Rattus norvegicus Sardh (Sarcosine dehydrogenase, mitochondrial)

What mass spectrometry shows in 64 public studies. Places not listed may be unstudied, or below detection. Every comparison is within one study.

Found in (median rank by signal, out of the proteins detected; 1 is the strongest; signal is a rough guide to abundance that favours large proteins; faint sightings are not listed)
* liver | #180 of 3000 (14 studies, middle half 130 to 400)
* primary hepatocytes | #240 of 2200 (1 study)
* liver microtissues | #190 of 880 (1 study)
* kidney tubules | #560 of 5900 (1 study)
* R28 cells | #580 of 4200 (1 study)
* glomerulus | #850 of 6200 (1 study)
* kidney | #750 of 4000 (6 studies, 520 to 970)
* INS-1 cells | #1000 of 5000 (1 study)
* heart left ventricle | #950 of 3300 (4 studies, 650 to 2000)
* bone marrow mesenchymal stromal cells | #1500 of 7300 (1 study)
* INS-1 832/13 cells | #1100 of 3200 (1 study)
* Sertoli cells | #1300 of 4400 (1 study)
* atrial cardiomyocytes | #1400 of 4400 (1 study)
* oligodendrocyte precursor cells | #1200 of 3400 (1 study)
* neurointermediate lobe of pituitary | #2000 of 7400 (2 studies, 1900 to 2000)
* submandibular gland | #1700 of 4700 (1 study)
* cardiomyocytes | #1900 of 5500 (1 study)
* heart | #1900 of 4500 (6 studies, 1300 to 2300)
* heart ventricle | #1300 of 2100 (1 study)
* spinal cord | #2200 of 5500 (4 studies, 1500 to 3500)
* cerebellar white matter | #2100 of 4900 (1 study)
* prostate | #1900 of 3900 (1 study)
* INS-1E cells | #3100 of 10000 (1 study)
* trigeminal ganglion | #2200 of 4800 (1 study)
* right ventricle | #1800 of 3200 (2 studies, 660 to 3000)
* brain | #2600 of 6100 (2 studies, 2500 to 2600)
* testis | #2300 of 4200 (2 studies, 1600 to 3000)
* cultured neuronal cells | #2800 of 6300 (1 study)
* cerebral cortex | #2300 of 3900 (1 study)
* spermatocytes | #2400 of 4300 (1 study)
* frontal cortex | #2800 of 5800 (2 studies, 2800 to 2900)
* lung | #3300 of 7600 (2 studies, 3100 to 3500)
* cerebellum molecular layer | #2800 of 5100 (1 study)
* hippocampus | #3700 of 8500 (2 studies, 3100 to 4400)
* PC12 cells | #2500 of 3700 (2 studies, 2400 to 2600)
* left ventricle | #3100 of 5400 (1 study)
* right atrium | #3400 of 5700 (1 study)
* left atrium | #3400 of 5600 (1 study)
* heart primordium | #4900 of 7200 (1 study)

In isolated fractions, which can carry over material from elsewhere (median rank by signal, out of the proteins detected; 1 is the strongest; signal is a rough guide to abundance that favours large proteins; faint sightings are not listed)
* juxtamedullary renal cortex, depleted of abundant proteins | #270 of 1500 (1 study)
* outer renal cortex, depleted of abundant proteins | #310 of 1500 (1 study)
* liver, microsomes | #1600 of 5400 (1 study)
* INS-1E cells, membranes | #2100 of 9300 (1 study)

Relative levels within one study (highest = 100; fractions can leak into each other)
* liver 100, kidney 30, testis 3, lung 2, down to brain 2
* kidney 100, testis 14, lung 10
* fractions of INS-1E cells: membranes 100, whole 68, nucleus 25

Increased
* angiotumoroids of primary rat breast tumor cells co-cultured with adipose-derived microvascular fragments in low-attachment culture vs spheroids of rat adipose-derived microvascular fragments grown in low-attachment culture; angiotumoroid (tumor cells plus microvascular fragments) vs microvascular fragment spheroid: quantified only in Angiotumoroid (n=4)
* ventricular heart tissue of 3-week-old rats; Rbm20 knockout vs wild type: 1.8x (n=8)

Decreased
* angiotumoroids of primary rat breast tumor cells co-cultured with adipose-derived microvascular fragments in low-attachment culture vs spheroids of primary rat breast tumor cells grown in low-attachment culture; angiotumoroid (tumor cells plus microvascular fragments) vs tumor cell spheroid: 2.2x (n=4)

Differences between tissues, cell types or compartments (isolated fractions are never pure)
* Rattus norvegicus; brain vs liver: quantified only in liver (n=3)
* Rattus norvegicus INS-1E cells; nucleus vs total lysate: 2.8x lower (n=3)
* Rattus norvegicus; kidney vs lung: 15x higher (n=8, technical repeats)
* Rattus norvegicus; kidney vs liver: 2.7x lower (n=3)
* Rattus norvegicus; tubules vs glomeruli, after ex vivo perifusion: 2.3x higher (n=3)
* Rattus norvegicus; liver vs brain: 62x higher (n=8, technical repeats)
* Rattus norvegicus; lung vs kidney: 11x lower (n=4)
* Rattus norvegicus; testis vs liver, both fresh frozen: 10x lower (n=4)
* Rattus norvegicus; testis vs kidney: 6.7x lower (n=4)
* Rattus norvegicus; testis vs liver: 9.1x lower (n=3)